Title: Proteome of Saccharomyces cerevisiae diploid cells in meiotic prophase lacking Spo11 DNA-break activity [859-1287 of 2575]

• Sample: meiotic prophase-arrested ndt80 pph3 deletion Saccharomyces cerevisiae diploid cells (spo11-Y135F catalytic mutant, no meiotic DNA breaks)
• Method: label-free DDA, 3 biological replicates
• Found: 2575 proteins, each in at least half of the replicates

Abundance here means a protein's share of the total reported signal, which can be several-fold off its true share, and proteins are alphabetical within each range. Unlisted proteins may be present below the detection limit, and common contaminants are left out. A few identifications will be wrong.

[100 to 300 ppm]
• Alcohol dehydrogenase 5 (ADH5)
• NADP-dependent alcohol dehydrogenase 6 (ADH6)
• Actin-related protein 2/3 complex subunit 3 (ARC18)
• ATP synthase subunit f, mitochondrial (ATP17)
• ATP synthase subunit K, mitochondrial (ATP19)
• Kynurenine 3-monooxygenase (BNA4)
• F-actin-capping protein subunit alpha (CAP1)
• NADH-cytochrome b5 reductase 1 (CBR1)
• Cytochrome c peroxidase, mitochondrial (CCP1)
• Cell division control protein 11 (CDC11)
• Chitin biosynthesis protein CHS5 (CHS5)
• Casein kinase II subunit alpha' (CKA2)
• Cyclin-dependent kinases regulatory subunit (CKS1)
• D-2-hydroxyglutarate--pyruvate transhydrogenase DLD2 (DLD2)
• D-2-hydroxyglutarate--pyruvate transhydrogenase DLD3 (DLD3)
• Protein DOP1 (DOP1)
• Endosomal protein P24B (EMP24)
• Essential for maintenance of the cell wall protein 1 (EMW1)
• 3-keto-steroid reductase ERG27 (ERG27)
• Ergosterol biosynthetic protein 28 (ERG28)
• Protein ERP1 (ERP1)
• ER-derived vesicles protein ERV29 (ERV29)
• Long-chain-fatty-acid--CoA ligase 2 (FAA2)
• GID complex subunit 9 (FYV10)
• Golgi to ER traffic protein 4 (GET4)
• ADP-ribosylation factor-binding protein GGA1 (GGA1)
• Protein GLC8 (GLC8)
• Glucose-signaling factor 2 (GSF2)
• Glutathione synthetase GSH2 (GSH2)
• Hsp90 co-chaperone HCH1 (HCH1)
• ATP phosphoribosyltransferase (HIS1)
• 3-hydroxy-3-methylglutaryl-coenzyme A reductase 2 (HMG2)
• Serine palmitoyltransferase 2 (LCB2)
• Signal transduction protein MDG1 (MDG1)
• Mitochondrial genome maintenance protein MGM101 (MGM101)
• MutS protein homolog 4 (MSH4)
• MutS protein homolog 5 (MSH5)
• Protein MUM2 (MUM2)
• ATP-dependent helicase NAM7 (NAM7)
• Nucleolar protein NET1 (NET1)
• Non-histone chromosomal protein 6A (NHP6A)
• Nicotinate phosphoribosyltransferase (NPT1)
• Oxysterol-binding protein homolog 7 (OSH7)
• Dolichyl-diphosphooligosaccharide--protein glycosyltransferase subunit 1 (OST1)
• Protease A inhibitor 3 (PAI3)
• PAB1-binding protein 1 (PBP1)
• Pachytene checkpoint protein 2 (PCH2)
• Phosphatidylinositol transfer protein PDR16 (PDR16)
• Dolichyl-phosphate-mannose--protein mannosyltransferase 2 (PMT2)
• Serine/threonine-protein phosphatase PP2A-1 catalytic subunit (PPH21)
• Proteasome subunit beta type-2 (PUP1)
• Glutamine-dependent NAD(+) synthetase (QNS1)
• Serine/threonine-protein kinase RCK2 (RCK2)
• 6,7-dimethyl-8-ribityllumazine synthase (RIB4)
• Serine/threonine-protein kinase RIM11/MSD1 (RIM11)
• Large ribosomal subunit protein eL42B (RPL42B/RPL42A)
• DNA-directed RNA polymerases I, II, and III subunit RPABC2 (RPO26)
• Coatomer subunit beta' (SEC27)
• Protein SEY1 (SEY1)
• Carbon catabolite-derepressing protein kinase (SNF1)
• Putative meiotic phospholipase SPO1 (SPO1)
• Transcription elongation factor SPT5 (SPT5)
• Transcription elongation factor SPT6 (SPT6)
• Guanine nucleotide exchange factor SRM1 (SRM1)
• Protein transport protein SSS1 (SSS1)
• F(1)-ATPase inhibitor STF1, mitochondrial (STF1)
• Tricalbin-1 (TCB1)
• Putative oxidoreductase TDA3 (TDA3)
• Hydroxymethylpyrimidine/phosphomethylpyrimidine kinase THI20 (THI20)
• Thiamine biosynthetic bifunctional enzyme (THI6)
• Homoserine kinase (THR1)
• Eukaryotic initiation factor 4F subunit p150 (TIF4631)
• Mitochondrial import inner membrane translocase subunit TIM50 (TIM50)
• Anthranilate synthase component 1 (TRP2)
• Twinfilin-1 (TWF1)
• Ubiquitin-conjugating enzyme E2-16 kDa (UBC5)
• Orotidine 5'-phosphate decarboxylase (URA3)
• CTP synthase 2 (URA8)
• Intermembrane lipid transfer protein VPS13 (VPS13)
• Tryptophan--tRNA ligase, cytoplasmic (WRS1)
• Endoplasmic reticulum transmembrane protein 3 (YET3)
• Putative zinc metalloproteinase YIL108W (YIL108W)
• Prefoldin subunit 6 (YKE2)
• ADP-ribose pyrophosphatase (YSA1)

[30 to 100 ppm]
• ARS-binding factor 1 (ABF1)
• Accumulates dyads protein 3 (ADY3)
• Protein AIM2 (AIM2)
• Altered inheritance of mitochondria protein 24, mitochondrial (AIM24)
• Alpha-1,3/1,6-mannosyltransferase ALG2 (ALG2)
• Alpha-1,2-mannosyltransferase ALG9 (ALG9)
• Alanine aminotransferase, mitochondrial (ALT1)
• Inactive alanine aminotransferase (ALT2)
• AMP deaminase (AMD1)
• D-arabinose 1-dehydrogenase (ARA2)
• Ornithine carbamoyltransferase (ARG3)
• Chorismate mutase (ARO7)
• Actin-like protein ARP8 (ARP8)
• Probable metalloprotease ARX1 (ARX1)
• Histone chaperone ASF1 (ASF1)
• Asparagine synthetase [glutamine-hydrolyzing] 1 (ASN1)
• Autophagy-related protein 27 (ATG27)
• Vacuolar serine-type carboxypeptidase ATG42 (ATG42)
• Ammonia transport outward protein 3 (ATO3)
• Copper chaperone ATX1 (ATX1)
• GTPase-activating protein BEM2/IPL2 (BEM2)
• GTPase-GDP dissociation stimulator BEM4 (BEM4)
• Glucan 1,3-beta-glucosidase (BGL2)
• Nicotinate-nucleotide pyrophosphorylase [carboxylating] (BNA6)
• Vacuolar-sorting protein BRO1 (BRO1)
• Phosphopantetheine adenylyltransferase (CAB4)
• Protein CAJ1 (CAJ1)
• CCR4-Not complex 3'-5'-exoribonuclease subunit Ccr4 (CCR4)
• Cell division control protein 42 (CDC42)
• Casein kinase II subunit beta' (CKB2)
• Serine/threonine-protein phosphatase 2B catalytic subunit A2 (CMP2)
• Cytochrome b (COB/BI2/BI3/…)
• 2-methoxy-6-polyprenyl-1,4-benzoquinol methylase, mitochondrial (COQ5)
• Cytochrome c oxidase subunit 9, mitochondrial (COX9)
• Mannosyl-oligosaccharide glucosidase (CWH41)
• General transcriptional corepressor CYC8 (CYC8)
• Presequence protease, mitochondrial (CYM1)
• m7GpppN-mRNA hydrolase (DCP2)
• Diphosphoinositol polyphosphate phosphohydrolase DDP1 (DDP1)
• Exosome complex exonuclease DIS3 (DIS3)
• Protein DOA1 (DOA1)
• Anaphase-promoting complex subunit DOC1 (DOC1)
• Peroxiredoxin DOT5 (DOT5)
• Diphthine methyl ester synthase (DPH5)
• Protein EAP1 (EAP1)
• Pre-mRNA-splicing factor SLT11 (ECM2)
• Glutathione hydrolase proenzyme (ECM38)
• Protein-lysine N-methyltransferase EFM5 (EFM5)
• Medium-chain fatty acid ethyl ester synthase/esterase 2 (EHT1)
• ER membrane protein complex subunit 1 (EMC1)
• Protein EMP47 (EMP47)
• Actin cytoskeleton-regulatory complex protein END3 (END3)
• Epsin-2 (ENT2)
• Epsin-3 (ENT3)
• ER-retained PMA1-suppressing protein 1 (EPS1)
• Mevalonate kinase (ERG12)
• C-8 sterol isomerase ERG2 (ERG2)
• Delta(24(24(1)))-sterol reductase ERG4 (ERG4)
• Endoplasmic reticulum vesicle protein 25 (ERV25)
• Peptidyl-prolyl cis-trans isomerase ESS1 (ESS1)
• Enhancer of translation termination 1 (ETT1)
• Protein disulfide-isomerase EUG1 (EUG1)
• Long-chain-fatty-acid--CoA ligase 3 (FAA3)
• Factor arrest protein 8 (FAR8)
• Cytosine deaminase (FCY1)
• Hsp70 nucleotide exchange factor FES1 (FES1)
• Mitochondrial fission 1 protein (FIS1)
• Protein FMP16, mitochondrial (FMP16)
• Oxaloacetate tautomerase FMP41, mitochondrial (FMP41)
• Polyamine oxidase FMS1 (FMS1)
• Peptidyl-prolyl cis-trans isomerase FPR2 (FPR2)
• H/ACA ribonucleoprotein complex subunit GAR1 (GAR1)
• 1,3-beta-glucanosyltransferase GAS5 (GAS5)
• Protein GCN20 (GCN20)
• ADP-ribosylation factor GTPase-activating protein GCS1 (GCS1)
• NADP-specific glutamate dehydrogenase 2 (GDH3)
• Mitochondrial GTP/GDP carrier protein 1 (GGC1)
• GID complex subunit 8 (GID8)
• mRNA export factor GLE2 (GLE2)
• Glucosamine 6-phosphate N-acetyltransferase (GNA1)
• GPI transamidase component GPI16 (GPI16)
• Phosphoglycerate mutase 2 (GPM2)
• Glycerol-1-phosphate phosphohydrolase 1 (GPP1)
• GRASP65 homolog protein 1 (GRH1)
• Monothiol glutaredoxin-4 (GRX4)
• GTPase-activating protein GYP7 (GYP7)
• Meiosis-specific protein HED1 (HED1)
• Uroporphyrinogen decarboxylase (HEM12)
• Histone H1 (HHO1)
• Histidinol-phosphate aminotransferase (HIS5)
• High mobility group protein 1 (HMO1)
• Mitogen-activated protein kinase HOG1 (HOG1)
• Aspartokinase (HOM3)
• Homologous-pairing protein 2 (HOP2)
• Histone promoter control protein 2 (HPC2)
• Histone H2A.Z (HTZ1)
• Isoamyl acetate-hydrolyzing esterase (IAH1)
• Very-long-chain 3-oxoacyl-CoA reductase (IFA38)
• Inhibitor of glycogen debranching 1 (IGD1)
• mRNA stability protein IGO2 (IGO2)
• Probable serine/threonine-protein kinase IKS1 (IKS1)
• Inosine-5'-monophosphate dehydrogenase 4 (IMD4)
• Protein ISD11 (ISD11)
• Increased sodium tolerance protein 2 (IST2)
• Iron sulfur cluster assembly protein 1, mitochondrial (ISU1)
• ISWI chromatin-remodeling complex ATPase ISW1 (ISW1)
• DnaJ-like chaperone JEM1 (JEM1)
• Importin beta-like protein KAP120 (KAP120)
• Killer toxin-resistance protein 5 (KRE5)
• Serine palmitoyltransferase 1 (LCB1)
• Lipid droplet hydrolase 1 (LDH1)
• Lipid droplet organization protein LDO45 (LDO45)
• 3-isopropylmalate dehydratase (LEU1)
• La protein homolog (LHP1)
• Exportin-T (LOS1)
• LAS seventeen-binding protein 5 (LSB5)
• Protein LSM12 (LSM12)
• LSM complex subunit LSM5 (LSM5)
• Homocitrate synthase, mitochondrial (LYS21)
• NAD-dependent malic enzyme, mitochondrial (MAE1)
• Methionine aminopeptidase 1 (MAP1)
• Methionine aminopeptidase 2 (MAP2)
• Mitochondrial-processing peptidase subunit beta (MAS1)
• Mitochondrial-processing peptidase subunit alpha (MAS2)
• Metacaspase-1 (MCA1)
• DNA replication licensing factor MCM3 (MCM3)
• Minichromosome maintenance protein 5 (MCM5)
• Putative mitochondrial cysteine synthase (MCY1)
• Methylthioribulose-1-phosphate dehydratase (MDE1)
• Mitochondrial distribution and morphology protein 38 (MDM38)
• Sulfite reductase [NADPH] subunit beta (MET5)
• mRNA export factor MEX67 (MEX67)
• Dynamin-like GTPase MGM1, mitochondrial (MGM1)
• Mitochondrial inner membrane i-AAA protease supercomplex subunit MGR3 (MGR3)
• MEMO1 family protein MHO1 (MHO1)
• MICOS subunit MIC26 (MIC26)
• MICOS complex subunit MIC27 (MIC27)
• C-1-tetrahydrofolate synthase, mitochondrial (MIS1)
• Probable alpha-1,6-mannosyltransferase MNN11 (MNN11)
• Mannan polymerase complexes subunit MNN9 (MNN9)
• Mitochondrial pyruvate carrier 3 (MPC3)
• Spindle pole body assembly component MPS3 (MPS3)
• Protein MRH1 (MRH1)
• Small ribosomal subunit protein uS2m (MRP4)
• Large ribosomal subunit protein uL1m (MRPL1)
• Large ribosomal subunit protein uL11m (MRPL19)
• Large ribosomal subunit protein bL17m (MRPL8)
• Putative aldehyde dehydrogenase-like protein YHR039C (MSC7)
• Protein MSN5 (MSN5)
• Peptide methionine sulfoxide reductase (MXR1)
• Myosin-5 (MYO5)
• Nuclear polyadenylated RNA-binding protein NAB2 (NAB2)
• Probable 26S proteasome regulatory subunit p27 (NAS2)
• Probable 26S proteasome regulatory subunit p28 (NAS6)
• Non-disjunction protein 1 (NDJ1)
• NifU-like protein, mitochondrial (NFU1)
• Nucleoporin NIC96 (NIC96)
• NGG1-interacting factor 3 (NIF3)
• Omega-amidase NIT3 (NIT3)
• Pro-apoptotic serine protease NMA111 (NMA111)
• ATP-dependent (S)-NAD(P)H-hydrate dehydratase (NNR2)
• Mitochondrial nuclease (NUC1)
• Nuclear GTP-binding protein NUG1 (NUG1)
• Nuclear migration protein NUM1 (NUM1)
• Nucleoporin NUP133 (NUP133)
• Nucleoporin NUP157 (NUP157)
• Nucleoporin NUP159 (NUP159)
• Nucleoporin NUP192 (NUP192)
• Nucleoporin NUP57 (NUP57)
• Nucleus-vacuole junction protein 2 (NVJ2)
• Mitochondrial intermediate peptidase (OCT1)
• Acyl-CoA desaturase 1 (OLE1)
• Phosphatidyl-N-methylethanolamine N-methyltransferase (OPI3)
• 5-oxoprolinase (OXP1)
• Poly(A) polymerase (PAP1)
• Uncharacterized oxidoreductase YNL181W (PBR1)
• Probable tubulin--tyrosine ligase PBY1 (PBY1)
• Phosphoacetylglucosamine mutase (PCM1)
• Vacuolar protein sorting/targeting protein VPS10 (PEP1)
• Peroxisomal membrane protein PEX14 (PEX14)
• Peroxisomal membrane protein import receptor PEX19 (PEX19)
• Peroxisomal membrane protein PEX30 (PEX30)
• Processing of GAS1 and ALP protein 2 (PGA2)
• Phosphatidylglycerol phospholipase C (PGC1)
• Phosphoglucomutase 1 (PGM1)
• Cyclin-dependent protein kinase PHO85 (PHO85)
• Inorganic phosphate transporter PHO86 (PHO86)
• [PSI+] inducibility protein 3 (PIN3)
• Dolichyl-phosphate-mannose--protein mannosyltransferase 4 (PMT4)
• Purine nucleoside phosphorylase (PNP1)
• DNA polymerase alpha catalytic subunit A (POL1)
• Nucleoporin POM152 (POM152)
• Serine/threonine-protein phosphatase PP2A-2 catalytic subunit (PPH22)
• Endopolyphosphatase (PPN1)
• Serine/threonine-protein phosphatase T (PPT1)
• Pre-mRNA-splicing factor 6 (PRP6)
• Ribose-phosphate pyrophosphokinase 1 (PRS1)
• Cell wall mannoprotein PST1 (PST1)
• Protein phosphatase 2C homolog 2 (PTC2)
• Protein phosphatase 2C homolog 3 (PTC3)
• Peroxisomal long-chain fatty acid import protein 2 (PXA1)
• 2-hydroxyacyl-CoA lyase (PXP1)
• Pyruvate carboxylase 2 (PYC2)
• Cytochrome b-c1 complex subunit 8, mitochondrial (QCR8)
• DNA repair and recombination protein RAD52 (RAD52)
• DNA-binding protein RAP1 (RAP1)
• Ras-like protein 2 (RAS2)
• Tubulin-specific chaperone A (RBL2)
• Respiratory supercomplex factor 1, mitochondrial (RCF1)
• Recombination protein 107 (REC107)
• Meiotic recombination protein REC114 (REC114)
• Meiotic recombination protein REC8 (REC8)
• DNA-directed RNA polymerase III subunit RPC2 (RET1)
• Replication factor A protein 3 (RFA3)
• GTP-binding protein RHO3 (RHO3)
• 3,4-dihydroxy-2-butanone 4-phosphate synthase (RIB3)
• Ribonucleoside-diphosphate reductase large chain 1 (RNR1)
• Ribonuclease T2-like (RNY1)
• Glucosidase 2 subunit alpha (ROT2)
• DNA-directed RNA polymerase I subunit RPA135 (RPA135)
• DNA-directed RNA polymerase II subunit RPB2 (RPB2)
• DNA-directed RNA polymerases I, II, and III subunit RPABC3 (RPB8)
• Large ribosomal subunit protein eL24B (RPL24B)
• Large ribosomal subunit protein eL37B (RPL37B)
• Ribosomal RNA-processing protein 12 (RRP12)
• Chromatin structure-remodeling complex protein RSC8 (RSC8)
• Pre-mRNA-splicing factor RSE1 (RSE1)
• Retrograde regulation protein 2 (RTG2)
• Reticulon-like protein 2 (RTN2)
• UBA domain-containing protein RUP1 (RUP1)
• Homocysteine S-methyltransferase 2 (SAM4)
• Succinate dehydrogenase assembly factor 4, mitochondrial (SDH8)
• COPII coat assembly protein SEC16 (SEC16)
• Coatomer subunit epsilon (SEC28)
• Translocation protein SEC66 (SEC66)
• Translocation protein SEC72 (SEC72)
• D-3-phosphoglycerate dehydrogenase 2 (SER33)
• SED5-binding protein 3 (SFB3)
• Phosphatidylinositol transfer protein SFH5 (SFH5)
• Sedoheptulose 1,7-bisphosphatase (SHB17)
• SWI5-dependent HO expression protein 4 (SHE4)
• Transcriptional regulatory protein SIN3 (SIN3)
• Mediator of RNA polymerase II transcription subunit 16 (SIN4)
• Phosphopantothenoylcysteine decarboxylase subunit SIS2 (SIS2)
• Actin cytoskeleton-regulatory complex protein SLA1 (SLA1)
• 1-acyl-sn-glycerol-3-phosphate acyltransferase (SLC1)
• Phosphatidylinositol 4,5-bisphosphate-binding protein SLM1 (SLM1)
• Mitogen-activated protein kinase SLT2/MPK1 (SLT2)
• 5'-AMP-activated protein kinase subunit gamma (SNF4)
• Pyridoxal 5'-phosphate synthase subunit SNZ1 (SNZ1)
• Probable pyridoxal 5'-phosphate synthase subunit SNZ2 (SNZ2/SNZ3)
• 6-phosphogluconolactonase 3 (SOL3)
• 6-phosphogluconolactonase 4 (SOL4)
• Transcription factor SPN1 (SPN1)
• Protein SPP41 (SPP41)
• Signal recognition particle receptor subunit alpha homolog (SRP101)
• Signal recognition particle subunit SRP54 (SRP54)
• Signal recognition particle subunit SRP68 (SRP68)
• Signal recognition particle subunit SRP72 (SRP72)
• Heat shock protein SSA4 (SSA4)
• Sec sixty-one protein homolog (SSH1)
• General transcription and DNA repair factor IIH helicase/translocase subunit XPB/SSL2 (SSL2)
• Protein SSO1 (SSO1)
• Protein SSO2 (SSO2)
• A-factor-processing enzyme (STE23)
• Nuclear protein STH1/NPS1 (STH1)
• Dolichyl-diphosphooligosaccharide--protein glycosyltransferase subunit STT3 (STT3)
• Protein STU1 (STU1)
• RNA polymerase II transcriptional coactivator SUB1 (SUB1)
• Ceramide-binding protein SVF1 (SVF1)
• Peroxisomal acyl-coenzyme A thioester hydrolase 1 (TES1)
• Sterol esterase TGL1 (TGL1)
• Protein THO1 (THO1)
• Eukaryotic translation initiation factor 1A (TIF11)
• Eukaryotic translation initiation factor 3 subunit G (TIF35)
• Eukaryotic initiation factor 4F subunit p130 (TIF4632)
• Mitochondrial import inner membrane translocase subunit TIM10 (TIM10)
• Mitochondrial import inner membrane translocase subunit TIM13 (TIM13)
• Mitochondrial import inner membrane translocase subunit TIM8 (TIM8)
• Mitochondrial import inner membrane translocase subunit TIM9 (TIM9)
• Translation machinery-associated protein 10 (TMA10)
• Protein TMA108 (TMA108)
• Translation machinery-associated protein 20 (TMA20)
• Translation machinery-associated protein 22 (TMA22)
• Translation machinery-associated protein 7 (TMA7)
• Mitochondrial import receptor subunit TOM20 (TOM20)
• Mitochondrial import receptor subunit TOM5 (TOM5)
• Mitochondrial import receptor subunit TOM7 (TOM7)
• Prolyl 3,4-dihydroxylase TPA1 (TPA1)
• Thioredoxin-3, mitochondrial (TRX3)
• Tubulin alpha-3 chain (TUB3)
• Golgi apparatus membrane protein TVP18 (TVP18)
• Ubiquitin-activating enzyme E1-like (UBA2)
• Ubiquitin-conjugating enzyme E2-24 kDa (UBC8)
• Ubiquitin carboxyl-terminal hydrolase 2 (UBP2)
• UBX domain-containing protein 4 (UBX4)
• UBX domain-containing protein 5 (UBX5)
• Ubiquitin fusion degradation protein 1 (UFD1)
• E4 ubiquitin-protein ligase UFD2 (UFD2)
• Ubiquitin fusion degradation protein 4 (UFD4)
• Dihydroorotase (URA4)
• CTP synthase 1 (URA7)
• GID complex subunit 1 (VID30)
• Inositol hexakisphosphate and diphosphoinositol-pentakisphosphate kinase (VIP1)
• Protein virilizer (VIR1)
• V-type proton ATPase subunit D (VMA8)
• Vacuolar protein sorting-associated protein 21 (VPS21)
• Vacuolar protein sorting-associated protein 27 (VPS27)
• Vacuolar protein sorting-associated protein 30 (VPS30)
• Vacuolar protein sorting-associated protein 4 (VPS4)
• t-SNARE VTI1 (VTI1)
• Xylulose kinase (XKS1)
• Xanthine phosphoribosyltransferase 1 (XPT1)
• Dual specificity protein kinase YAK1 (YAK1)
• Ankyrin repeat-containing protein YAR1 (YAR1)
• Pyridoxal phosphate homeostasis protein (YBL036C)
• Uncharacterized protein YBR053C (YBR053C)
• ATP-dependent bile acid permease (YBT1)
• Uncharacterized protein YCR016W (YCR016W)
• Condensin complex subunit 1 (YCS4)
• Putative metabolite transport protein YDL199C (YDL199C)
• MYG1 protein YER156C (YER156C)
• Endoplasmic reticulum transmembrane protein 1 (YET1)
• Uncharacterized peptidase YFR006W (YFR006W)
• Uncharacterized protein YFR016C (YFR016C)
• Ankyrin repeat-containing protein YGL242C (YGL242C)
• Uncharacterized RNA-binding protein YGR250C (YGR250C)
• Uncharacterized protein YGR266W (YGR266W)
• Uncharacterized protein YHR138C (YHR138C)
• Protein YIM1 (YIM1)
• Prenylated Rab acceptor 1 (YIP3)
• LOG family protein YJL055W (YJL055W)
• Uncharacterized oxidoreductase YJR096W (YJR096W)
• Uncharacterized protein YLR257W (YLR257W)
• Putative 6-phosphofructo-2-kinase/fructose-2,6-bisphosphatase YLR345W (YLR345W)
• Uncharacterized protein YMR178W (YMR178W)
• Uncharacterized plasma membrane protein YNL194C (YNL194C)
• Uncharacterized protein YOL098C (YOL098C)
• Uncharacterized protein YOR289W (YOR289W)
• Serine/threonine-protein kinase YPK2/YKR2 (YPK2)
• Pyridoxamine 5'-phosphate oxidase homolog (YPR172W)
• GTP-binding protein YPT32/YPT11 (YPT32)
• GTP-binding protein YPT52 (YPT52)
• Ypt/Rab-type GTPase YPT7 (YPT7)
• Zinc finger chaperone ZPR1 (ZPR1)